NGK1, N-acetylglucosamine kinase, Saccharomyces cerevisiae

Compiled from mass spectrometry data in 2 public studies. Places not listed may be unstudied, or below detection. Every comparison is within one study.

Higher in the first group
• tunicamycin (4 h) vs untreated, in wild-type Saccharomyces cerevisiae cells grown in SCD medium: quantified only in WT tunicamycin 4 h (n=4)
• rpn4 deletion vs wild type, both untreated, in wild-type Saccharomyces cerevisiae cells grown in SCD medium: quantified only in rpn4 untreated (n=4)
• tunicamycin (4 h) vs untreated, in rpn4 deletion cells, in wild-type Saccharomyces cerevisiae cells grown in SCD medium: 2.3× (n=4)
• nitrogen limitation (C/N 30) vs carbon limitation, in Saccharomyces cerevisiae chemostat cultures at dilution rate 0.2 per hour: 2.4× (n=2)
• nitrogen limitation (C/N 50) vs carbon limitation, in Saccharomyces cerevisiae chemostat cultures at dilution rate 0.2 per hour: 3.4× (n=2)
• nitrogen limitation (C/N 115) vs carbon limitation, in Saccharomyces cerevisiae chemostat cultures at dilution rate 0.2 per hour: 3× (n=2)